## Small ribosomal subunit protein uS17 (RPS11) in Homo sapiens [P62280] (entries 1 to 265 of 1325)

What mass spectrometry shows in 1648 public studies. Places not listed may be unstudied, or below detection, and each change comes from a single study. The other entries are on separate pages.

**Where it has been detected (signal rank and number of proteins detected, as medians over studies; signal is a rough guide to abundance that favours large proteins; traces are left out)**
293T cells (Homo sapiens with Severe acute respiratory syndrome coronavirus 2): rank 33 of 7600 (1 study)
limbal epithelial stem cells: rank 42 of 4100 (1 study)
HaCaT cells (Homo sapiens with Human alphaherpesvirus 1): rank 59 of 5800 (1 study)
rectal cancer: rank 50 of 4000 (1 study)
MD55A3 cells: rank 73 of 7700 (1 study)
LN-18 cells: rank 43 of 2300 (1 study)
imBMEP-A cells: rank 56 of 3500 (1 study)
SU.86.86 cells: rank 85 of 7900 (1 study)
Merkel cell carcinoma xenograft tumor (Homo sapiens with Mus musculus): rank 99 of 11000 (1 study)
QBI-293 cells: rank 87 of 7000 (1 study)
KM12 cells: rank 80 of 5500 (2 studies, 23 to 140)
hematopoietic stem cells: rank 64 of 3500 (1 study)
SK-N-BE(2) cells: rank 94 of 6600 (2 studies, 61 to 130)
low-grade serous ovarian carcinoma cell lines: rank 87 of 5500 (1 study)
OE33 cells: rank 82 of 4600 (2 studies, 76 to 88)
HEL cells: rank 90 of 5500 (1 study)
OV81.2 cells: rank 110 of 7200 (1 study)
SK-MEL-147 cells: rank 110 of 8000 (1 study)
RCC4 cells: rank 110 of 6300 (1 study)
MV4-11 cells: rank 110 of 6300 (6 studies, 33 to 260)
293T cells: rank 98 of 5400 (2 studies, 36 to 160)
lymphoma cell lines: rank 130 of 9100 (1 study)
LNCaP AI cells: rank 110 of 6700 (1 study)
mobilized peripheral blood CD34+ cells: rank 130 of 8300 (1 study)
LS180 cells: rank 140 of 11000 (1 study)
HEK293A cells: rank 92 of 4400 (1 study)
BLM cells: rank 120 of 7700 (1 study)
SNU-423 cells: rank 120 of 6600 (1 study)
EGI-1 cells: rank 110 of 5800 (1 study)
BE(2)-C cells: rank 110 of 5400 (2 studies)
JeKo-1 cells: rank 110 of 5500 (1 study)
KYSE-270 cells: rank 140 of 8300 (1 study)
pericytes: rank 120 of 6500 (1 study)
QH cells: rank 90 of 3500 (1 study)
KCNR cells: rank 140 of 8700 (1 study)
SK-MEL-28 cells: rank 130 of 7000 (2 studies, 110 to 150)
exocrine pancreas: rank 120 of 5800 (2 studies)
leukemic stem/progenitor cells: rank 140 of 7800 (1 study)
HT-1080 cells: rank 120 of 5000 (5 studies, 75 to 170)
KM12C cells: rank 140 of 6800 (1 study)
CD34+ hematopoietic stem/progenitor cells: rank 140 of 7000 (1 study)
THP-1 cells (Homo sapiens with Semliki Forest virus): rank 120 of 4900 (1 study)
HEK293 Flp-In cells: rank 160 of 8400 (1 study)
WM239A cells: rank 150 of 7200 (1 study)
glioma stem cells: rank 140 of 7000 (3 studies, 42 to 360)
microglia: rank 150 of 7200 (1 study)
TT cells: rank 160 of 8100 (1 study)
HD-MB03 cells: rank 120 of 4300 (2 studies, 110 to 120)
hTERT RPE-1 cells: rank 150 of 7100 (3 studies, 130 to 470)
KM12SM cells: rank 150 of 6700 (1 study)
colon cancer cells: rank 140 of 6100 (1 study)
OV231 cells: rank 150 of 7200 (1 study)
melanoma tumor: rank 94 of 2700 (1 study)
liver sinusoidal endothelial cells: rank 150 of 6800 (1 study)
trophectoderm-like cells: rank 170 of 8600 (1 study)
H9 embryonic stem cells: rank 120 of 4600 (1 study)
HMEC-1 cells: rank 110 of 3300 (1 study)
lung adenocarcinoma cells: rank 140 of 5600 (3 studies, 120 to 240)
SK-MEL-239 cells: rank 130 of 4700 (1 study)
CD4+CCR6+ T cells: rank 130 of 5000 (1 study)
MEG-01 cells: rank 160 of 7300 (2 studies, 130 to 190)
skin-derived mast cells: rank 120 of 4100 (1 study)
SK-N-BE(2) cells (Homo sapiens with Human alphaherpesvirus 3): rank 140 of 5600 (1 study)
pericytes (Homo sapiens with Human immunodeficiency virus 1 with Severe acute respiratory syndrome coronavirus 2): rank 150 of 6500 (1 study)
induced pluripotent stem cells: rank 160 of 7000 (20 studies, middle half 120 to 380)
prostate cancer organoids: rank 160 of 7100 (1 study)
SKOV3-IP1 cells: rank 150 of 6300 (1 study)
OECM-1 cells: rank 160 of 6700 (1 study)
Purkinje cells: rank 110 of 3400 (1 study)
NCI-H660 cells: rank 190 of 9500 (1 study)
aortic smooth muscle cells: rank 140 of 5300 (1 study)
SK-MEL-2 cells: rank 160 of 6600 (1 study)
Flp-In 293 cells: rank 180 of 7700 (1 study)
Mast97 cells: rank 190 of 8700 (1 study)
iPSC-derived dopaminergic neurons: rank 190 of 8800 (1 study)
blastocyst: rank 150 of 5800 (1 study)
OVCAR-3 cells: rank 180 of 7300 (3 studies, 140 to 600)
embryonic stem cells: rank 170 of 7100 (6 studies, 56 to 560)
Calu-3 cells: rank 180 of 7400 (2 studies, 150 to 210)
gastric cancer cell lines: rank 180 of 7500 (1 study)
A431 cells: rank 160 of 6200 (4 studies, 120 to 200)
cultured cancer cells: rank 200 of 8300 (1 study)
pericytes (Homo sapiens with Severe acute respiratory syndrome coronavirus 2): rank 170 of 6500 (1 study)
vertebra bone marrow: rank 160 of 5400 (1 study)
A549 cells (Homo sapiens with Influenza A virus): rank 180 of 7100 (4 studies, 140 to 200)
LPS141 cells: rank 180 of 6600 (1 study)
SK-HEP-1 cells: rank 130 of 3600 (1 study)
PSN1 cells: rank 210 of 8900 (1 study)
stratum corneum: rank 130 of 3500 (1 study)
pancreas: rank 130 of 3600 (6 studies, 120 to 290)
patient-derived glioblastoma cells: rank 140 of 4100 (1 study)
infected red blood cells (Plasmodium falciparum with Homo sapiens): rank 97 of 1900 (1 study)
iPSC-derived astrocytes (Homo sapiens with JC polyomavirus): rank 190 of 7600 (1 study)
MAST109 cells: rank 210 of 8700 (1 study)
VL-17A cells: rank 180 of 6100 (1 study)
JHOC-5 cells: rank 190 of 6900 (2 studies, 140 to 230)
H1792 cells: rank 120 of 2900 (1 study)
NCI-H23 cells: rank 170 of 5400 (2 studies, 150 to 190)
SCC61 cells: rank 130 of 3300 (1 study)
BJ-5ta cells: rank 180 of 6400 (1 study)
SK-N-BE(2)-C cells: rank 160 of 4700 (1 study)
jejunal enteroids: rank 190 of 6700 (1 study)
JSQ-3 cells: rank 130 of 3300 (1 study)
iPSC-derived midbrain progenitor cells: rank 190 of 6700 (1 study)
mesenchymal stem cells: rank 160 of 4800 (4 studies, 110 to 200)
bronchial epithelial cells: rank 140 of 3700 (3 studies, 100 to 700)
Ramos cells: rank 160 of 4500 (5 studies, 99 to 260)
valve interstitial cells: rank 200 of 7600 (1 study)
astrocytes (Homo sapiens with Severe acute respiratory syndrome coronavirus 2): rank 180 of 5600 (1 study)
MelJuSo cells: rank 170 of 5000 (2 studies, 120 to 210)
stem cell-derived cerebral organoids: rank 180 of 5600 (1 study)
RD cells: rank 210 of 7700 (2 studies, 150 to 260)
pelvis bone marrow: rank 180 of 5500 (1 study)
ES-2 cells: rank 170 of 4800 (1 study)
brainstem organoids: rank 130 of 3000 (1 study)
HAP1 cells: rank 200 of 7000 (12 studies, middle half 140 to 430)
COR-L24 cells: rank 220 of 8500 (1 study)
HEK293 cells: rank 180 of 5400 (53 studies, middle half 120 to 260)
U251 cells: rank 180 of 5400 (3 studies, 170 to 330)
NCI-H1650 cells: rank 140 of 3300 (1 study)
exocrine pancreas parenchyma: rank 120 of 2500 (1 study)
skin tumor: rank 200 of 6500 (1 study)
AC16 cells: rank 200 of 6500 (2 studies, 180 to 220)
SW620 cells: rank 180 of 5000 (6 studies, 120 to 240)
HUVEC: rank 200 of 6300 (6 studies, 93 to 500)
lung microvascular endothelial cells: rank 170 of 4600 (1 study)
activated CD4+ T cells: rank 150 of 3400 (1 study)
SH-SY5Y cells: rank 210 of 7100 (16 studies, middle half 170 to 370)
HT-29 cells: rank 210 of 7100 (6 studies, 130 to 1100)
T-REx-293 cells: rank 210 of 7100 (2 studies, 180 to 250)
Huh7 cells (Homo sapiens with Severe acute respiratory syndrome coronavirus 2): rank 200 of 5900 (2 studies, 66 to 320)
1321N1 cells: rank 260 of 11000 (1 study)
RKO cells: rank 180 of 5200 (9 studies, middle half 84 to 270)
Calu-3 cells (Homo sapiens with Severe acute respiratory syndrome coronavirus 2): rank 220 of 7400 (4 studies, 120 to 570)
Ishikawa cells: rank 190 of 5400 (2 studies, 160 to 220)
OCI-AML2 cells: rank 190 of 5200 (2 studies, 150 to 220)
OCI cells: rank 140 of 2900 (1 study)
N/TERT keratinocytes: rank 180 of 4700 (1 study)
iPSC-derived cardiac cells: rank 220 of 6800 (1 study)
skin organoid epidermis: rank 220 of 7100 (1 study)
HPNE cells: rank 130 of 2600 (2 studies, 91 to 180)
T2 cells: rank 180 of 4700 (1 study)
gingival fibroblasts (Homo sapiens with Human alphaherpesvirus 1): rank 190 of 5200 (1 study)
Huh7 cells (Homo sapiens with MERS coronavirus): rank 220 of 6900 (1 study)
A375 cells: rank 200 of 5600 (16 studies, middle half 140 to 250)
OKF6/TERT1 cells: rank 170 of 4100 (1 study)
BT40 cells: rank 180 of 4600 (1 study)
cholangiocytes: rank 230 of 7500 (1 study)
brain microvascular endothelial cells: rank 190 of 4900 (5 studies, 140 to 250)
DAOY cells: rank 210 of 5900 (2 studies, 130 to 280)
CHLA-266 cells: rank 140 of 2700 (1 study)
NLF cells: rank 160 of 3600 (1 study)
SK-N-SH cells (Homo sapiens with West Nile virus): rank 150 of 3200 (1 study)
SKM-1 cells: rank 210 of 6000 (1 study)
LS174T cells: rank 190 of 4700 (2 studies, 140 to 230)
HBEC3-KT cells: rank 180 of 4600 (1 study)
GAMG cells: rank 230 of 7000 (2 studies, 200 to 250)
NT2-D1 cells: rank 190 of 4800 (1 study)
A2780 cells: rank 210 of 6100 (4 studies, 160 to 300)
meibomian gland carcinoma cells: rank 170 of 3800 (1 study)
astrocytes (Homo sapiens with Human immunodeficiency virus 1 with Severe acute respiratory syndrome coronavirus 2): rank 200 of 5600 (1 study)
SW480 cells: rank 220 of 6500 (9 studies, middle half 140 to 310)
Hep3B2.1-7 cells: rank 220 of 6600 (1 study)
143B cells: rank 190 of 4500 (1 study)
EOL-1 cells: rank 210 of 5900 (1 study)
PEO1 cells: rank 220 of 6300 (1 study)
IMR-90 cells: rank 240 of 7500 (1 study)
T-ALL cells: rank 190 of 4800 (2 studies, 190 to 200)
K562 cells: rank 220 of 5900 (24 studies, middle half 170 to 400)
tumor pericytes: rank 210 of 5600 (1 study)
pancreatic islets: rank 190 of 4700 (3 studies, 120 to 320)
U1 cells (Homo sapiens with Human immunodeficiency virus 1): rank 230 of 6400 (1 study)
H1944 cells: rank 150 of 2700 (1 study)
SK-N-SH cells (Homo sapiens with Japanese encephalitis virus): rank 160 of 3200 (1 study)
naive T cells: rank 210 of 5400 (1 study)
OE19 cells: rank 160 of 3200 (1 study)
NCI-H1975 cells: rank 210 of 5500 (2 studies, 130 to 290)
Panc-1 cells: rank 210 of 5300 (9 studies, middle half 190 to 390)
AGS cells: rank 210 of 5300 (3 studies, 160 to 230)
SW1463 cells: rank 270 of 8600 (1 study)
SIG-M5 cells: rank 220 of 5800 (1 study)
iPSC-derived cardioids: rank 200 of 4600 (1 study)
bone marrow plasma cells: rank 200 of 4900 (2 studies, 80 to 330)
MOLT-16 cells: rank 170 of 3400 (1 study)
H226 cells: rank 160 of 3100 (1 study)
OMM2.5 cells: rank 170 of 3400 (1 study)
NBL-S cells: rank 180 of 3900 (1 study)
patient-derived tumoroids: rank 240 of 6600 (1 study)
SiHa cells (Homo sapiens with Human papillomavirus type 16): rank 180 of 3900 (1 study)
SD-1 cells: rank 220 of 5700 (1 study)
HCT116 cells: rank 210 of 5100 (34 studies, middle half 170 to 260)
SUP-T1 cells: rank 160 of 2700 (2 studies, 130 to 180)
Huh7 cells: rank 240 of 6500 (14 studies, middle half 170 to 330)
UT-7 cells: rank 230 of 5900 (1 study)
2102Ep cells: rank 170 of 3200 (1 study)
ovarian carcinoma: rank 200 of 4400 (1 study)
KG-1 cells: rank 240 of 6000 (1 study)
astrocytes: rank 190 of 4000 (3 studies, 160 to 250)
22Rv1 cells: rank 220 of 5100 (9 studies, middle half 120 to 350)
induced regulatory T cells: rank 180 of 3500 (1 study)
DLD-1 cells: rank 190 of 3800 (9 studies, middle half 160 to 210)
VCaP cells: rank 240 of 6300 (2 studies, 200 to 290)
Huh7 cells (Homo sapiens with SARS coronavirus): rank 250 of 6500 (1 study)
Jurkat cells: rank 220 of 5000 (20 studies, middle half 120 to 270)
hepatic stellate cells: rank 250 of 6400 (1 study)
SK-N-SH cells: rank 180 of 3300 (1 study)
RPTEC/TERT1 cells: rank 180 of 3300 (2 studies, 140 to 230)
NCH82 cells: rank 160 of 2600 (1 study)
NIH:OVCAR-3 cells: rank 220 of 4900 (1 study)
NT2 cells: rank 250 of 6100 (2 studies, 130 to 370)
ChiPS4 cells: rank 200 of 3900 (1 study)
H460 cells: rank 220 of 4800 (2 studies, 210 to 230)
T cells: rank 200 of 3700 (7 studies, 150 to 880)
embryo: rank 110 of 1200 (1 study)
A549 cells: rank 250 of 6200 (32 studies, middle half 190 to 430)
AML blasts: rank 240 of 5800 (2 studies, 160 to 330)
bone marrow leukemic blasts: rank 150 of 2200 (1 study)
KM12L4a cells: rank 240 of 5600 (1 study)
IGROV1 cells: rank 230 of 5200 (1 study)
HepG2 cells: rank 240 of 5700 (22 studies, middle half 180 to 280)
HEK293T cells: rank 220 of 4700 (50 studies, middle half 150 to 380)
melanoma: rank 280 of 7300 (3 studies, 150 to 300)
MM6 cells: rank 250 of 5900 (1 study)
CD8+ CAR-T cells: rank 260 of 6400 (1 study)
ovarian tumor: rank 280 of 7300 (3 studies, 190 to 350)
HEL92.1.7 cells: rank 250 of 5800 (1 study)
OCI-AML5 cells: rank 250 of 5900 (1 study)
U-937 cells: rank 230 of 4900 (7 studies, 110 to 280)
SaOS-2 cells: rank 240 of 5400 (2 studies, 220 to 260)
differentiated SH-SY5Y cells: rank 120 of 1300 (1 study)
PNT1A cells: rank 240 of 5300 (1 study)
neural stem cells: rank 310 of 8400 (2 studies, 250 to 360)
neuroepithelial stem cells: rank 190 of 3200 (1 study)
HEK293T cells (Homo sapiens with Human immunodeficiency virus 2): rank 96 of 820 (1 study)
naive B cells: rank 190 of 3300 (2 studies, 160 to 230)
ACHN cells: rank 200 of 3400 (1 study)
NCI-H2030 cells: rank 250 of 5600 (2 studies, 190 to 310)
HL-60 cells: rank 230 of 4600 (6 studies, 110 to 600)
MIA PaCa-2 cells: rank 240 of 5100 (13 studies, middle half 190 to 340)
mesangial cells: rank 280 of 6800 (1 study)
PLB-985 cells: rank 260 of 5900 (1 study)
triple-negative breast cancer cells: rank 160 of 2300 (1 study)
A549-ACE2 cells (Homo sapiens with Severe acute respiratory syndrome-related coronavirus): rank 260 of 5700 (1 study)
pancreatic neuroendocrine neoplasm: rank 290 of 7000 (1 study)
CD4+ CAR-T cells: rank 250 of 5100 (1 study)
WM-266-4 cells: rank 180 of 2500 (1 study)
anterior lens capsule: rank 260 of 5500 (1 study)
KGN cells: rank 230 of 4100 (3 studies, 210 to 290)
epidermis of skin equivalent: rank 220 of 3700 (1 study)
enteroids: rank 280 of 6300 (1 study)
OCI-AML3 cells: rank 240 of 4300 (3 studies, 190 to 280)
neural progenitor cells: rank 250 of 4700 (4 studies, 210 to 930)
H4 neuroglioma cells: rank 210 of 3500 (1 study)
RS4;11 cells: rank 270 of 5800 (1 study)
A549-ACE2 cells (Homo sapiens with Severe acute respiratory syndrome coronavirus 2): rank 270 of 5700 (3 studies, 270 to 320)
pluripotent stem cells: rank 270 of 5600 (1 study)
Mono-Mac-6 cells: rank 280 of 6000 (1 study)
THP-1 cells (Homo sapiens with Mycobacterium marinum): rank 200 of 3100 (1 study)
skull bone marrow: rank 240 of 4300 (1 study)
AMO-1 cells: rank 230 of 3900 (2 studies, 63 to 390)
iPSC-derived cardiomyocyte differentiation culture: rank 240 of 4400 (1 study)
CCRF-CEM cells: rank 220 of 3600 (1 study)
Huh7 xenograft tumor (Homo sapiens with Mus musculus): rank 240 of 4400 (1 study)
H4 cells: rank 260 of 5100 (1 study)
A1847 cells: rank 240 of 4400 (1 study)